Title: Proteins captured on newly replicated DNA by iPOND in human HCT116 cells compared with a no-biotin control

iPOND (isolation of proteins on nascent DNA) labels newly synthesised DNA in living cells with the thymidine analogue EdU, crosslinks proteins to DNA, attaches biotin to the EdU by click chemistry and pulls the labelled chromatin down on streptavidin beads. Here untreated HCT116 colon carcinoma cells were given a short EdU pulse, and the capture was compared with a mock reaction in which the biotin-azide was left out, so that proteins binding the beads non-specifically can be told apart from those carried down with nascent DNA.

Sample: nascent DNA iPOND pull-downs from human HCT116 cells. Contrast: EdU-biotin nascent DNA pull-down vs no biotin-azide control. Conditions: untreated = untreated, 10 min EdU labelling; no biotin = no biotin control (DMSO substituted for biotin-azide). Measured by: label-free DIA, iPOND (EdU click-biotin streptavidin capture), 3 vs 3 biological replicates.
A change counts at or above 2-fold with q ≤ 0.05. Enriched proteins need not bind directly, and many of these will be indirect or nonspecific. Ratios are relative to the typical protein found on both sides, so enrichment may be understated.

Of 377 proteins tested, 186 were enriched.

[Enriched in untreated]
  SUMO2	46×, 3/3 agree
  H2BC12/H2BC12L/H2BC5/…	39×, 3/3 agree
  H3-7	27×, 3/3 agree
  H4C1	26×, 3/3 agree
  H2BC1	25×, 3/3 agree
  H1-2	23×, 3/3 agree
  NCL	12×, 3/3 agree
  HNRNPD	12×, 3/3 agree
  PCNA	9.4×, 3/3 agree
  NPM1	8.3×, 3/3 agree
  HNRNPU	7.1×, 3/3 agree
  SRSF2/SRSF8	6×, 3/3 agree
  UBB/UBC/RPS27A/…	5.5×, 3/3 agree
  HNRNPA2B1	5.3×, 3/3 agree
  RAN	4.7×, 3/3 agree
  USP5	4.7×, 3/3 agree
  RPS8	4.1×, 3/3 agree
  RPS3A	4.1×, 3/3 agree
  HNRNPK	3.8×, 3/3 agree
  PSMB7	3.7×, 3/3 agree
  RPL10A	3.5×, 3/3 agree
  TXN	3.4×, 3/3 agree
  RPL6	3.3×, 3/3 agree
  CSE1L	3.1×, 3/3 agree
  RPL14	3.1×, 2/2 agree
  RPS16	2.7×, 3/3 agree
  RPS2	2.6×, 3/3 agree
  LTA4H	2.5×, 3/3 agree
  ANXA1	2.5×, 3/3 agree
  CFL1	2.4×, 3/3 agree
  RPS3	2.4×, 3/3 agree
  RPL15	2.3×, 3/3 agree
  RPL11	2.3×, 3/3 agree
  EEF1G	2.2×, 3/3 agree

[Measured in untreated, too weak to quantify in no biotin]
  FEN1	3/3 replicates
  PCNP	3/3 replicates
  TRIM28	3/3 replicates
  RFC2	3/3 replicates
  H1-0	3/3 replicates
  DNMT1	3/3 replicates
  XRCC5	3/3 replicates
  PARP1	3/3 replicates
  RFC4	3/3 replicates
  BAZ1B	3/3 replicates
  CHAF1B	3/3 replicates
  PCLAF	3/3 replicates
  SUPT16H	3/3 replicates
  PRMT1	3/3 replicates
  NASP	3/3 replicates
  TOP1	3/3 replicates
  SSRP1	3/3 replicates
  DNAJC8	3/3 replicates
  HMGB2	3/3 replicates
  SNRPA	3/3 replicates
  SMARCA5	3/3 replicates
  MCM5	3/3 replicates
  TCEA1	3/3 replicates
  SNRPD3	3/3 replicates
  RFC3	3/3 replicates
  MSH2	3/3 replicates
  CBX3	3/3 replicates
  SARNP	3/3 replicates
  SUB1	3/3 replicates
  HNRNPA1L3/HNRNPA1/HNRNPA1L2	3/3 replicates
  GTF2I	3/3 replicates
  H1-10	3/3 replicates
  RPL23A	3/3 replicates
  RSL1D1	3/3 replicates
  RCC2	3/3 replicates
  POLD3	3/3 replicates
  USP39	3/3 replicates
  CBX5	3/3 replicates
  SNRPB2/SNRPA	3/3 replicates
  EHMT1	3/3 replicates
  WIZ	3/3 replicates
  POLD1	3/3 replicates
  RBM39	3/3 replicates
  EIF4A3	3/3 replicates
  DHX15	3/3 replicates
  XRCC1	3/3 replicates
  TOP2A	3/3 replicates
  NONO	3/3 replicates
  HMGB3	3/3 replicates
  RCC1	3/3 replicates
  SAP18	3/3 replicates
  RPA1	3/3 replicates
  PPM1G	3/3 replicates
  ANP32A	3/3 replicates
  CTBP2	3/3 replicates
  HDGF	3/3 replicates
  TPX2	3/3 replicates
  SETDB1	3/3 replicates
  HNRNPA0	3/3 replicates
  PRIM2	3/3 replicates
  UHRF1	3/3 replicates
  RFC1	3/3 replicates
  DDX42	3/3 replicates
  SF3B2	3/3 replicates
  WDHD1	3/3 replicates
  ZNF251	3/3 replicates
  FOXK1	3/3 replicates
  DDX1	3/3 replicates
  SMARCAD1	3/3 replicates
  ZNF721	3/3 replicates
  DR1	3/3 replicates
  HP1BP3	3/3 replicates
  ZNF354A	3/3 replicates
  SSB	3/3 replicates
  EHMT2	3/3 replicates
  SFPQ	3/3 replicates
  EDF1	3/3 replicates
  MCM4	3/3 replicates
  XRCC6	3/3 replicates
  FBL	3/3 replicates
  PTBP1	3/3 replicates
  RPS19	3/3 replicates
  PSMA1	3/3 replicates
  DDB1	3/3 replicates
  FOXK2	3/3 replicates
  SUMO1	3/3 replicates
  PPA1	3/3 replicates
  DDX39A/DDX39B	3/3 replicates
  MORF4L2	3/3 replicates
  TCOF1	3/3 replicates
  GTF2F1	3/3 replicates
  MCM3	3/3 replicates
  TLK2	3/3 replicates
  SRSF6	3/3 replicates
  RAD18	3/3 replicates
  HNRNPL	3/3 replicates
  MACROH2A2	3/3 replicates
  PAPSS1	3/3 replicates
  PSMD8	3/3 replicates
  FAM111A	3/3 replicates
  MCM6	3/3 replicates
  MAP2K3	3/3 replicates
  ZNF644	3/3 replicates
  GMPS	3/3 replicates
  SNRPD2	3/3 replicates
  DCLRE1A	3/3 replicates
  DDX46	3/3 replicates
  HELLS	3/3 replicates
  PUF60	3/3 replicates
  SNRNP70	3/3 replicates
  RPS25	3/3 replicates
  PRPF19	3/3 replicates
  ZMYM4	3/3 replicates
  CHD4	3/3 replicates
  HDGFL2	3/3 replicates
  SRP9	3/3 replicates
  RAD50	3/3 replicates
  RPL22	3/3 replicates
  LIG1	3/3 replicates
  SMARCA1	3/3 replicates
  APEX1	3/3 replicates
  RPL3	3/3 replicates
  PRKDC	3/3 replicates
  PRIM1	3/3 replicates
  MTREX	3/3 replicates
  DKC1	3/3 replicates
  SRBD1	3/3 replicates
  CDC73	3/3 replicates
  TMPO	3/3 replicates
  SLF2	3/3 replicates
  RNASEH2B	3/3 replicates
  PDS5B	3/3 replicates
  KIF22	3/3 replicates
  RECQL	3/3 replicates
  GTPBP4	3/3 replicates
  THRAP3	3/3 replicates
  THYN1	3/3 replicates
  LIG3	3/3 replicates
  RAD23B	3/3 replicates
  ATAD5	3/3 replicates
  DIS3	3/3 replicates
  DNAJC9	3/3 replicates
  TALDO1	3/3 replicates
  DDX47	3/3 replicates
  HLTF	3/3 replicates
  ANLN	3/3 replicates
  WRNIP1	3/3 replicates
  CCDC86	3/3 replicates
  CREB1	3/3 replicates
  KIF4A	3/3 replicates
  SRRM2	3/3 replicates
  TONSL	3/3 replicates

Core histones, linker histone H1 and SUMO2 head the enriched proteins, alongside replication fork and chromatin-assembly factors such as PCNA, FEN1, RFC2 and RFC4, RPA1, the CAF-1 subunit CHAF1B, DNMT1, PCLAF and the FACT subunit SUPT16H, several of which were not detected in the mock capture. Abundant nuclear RNA-binding proteins (nucleolin, nucleophosmin, hnRNPs) and ribosomal proteins are also enriched, which likely reflects general chromatin carry-over rather than specific fork association.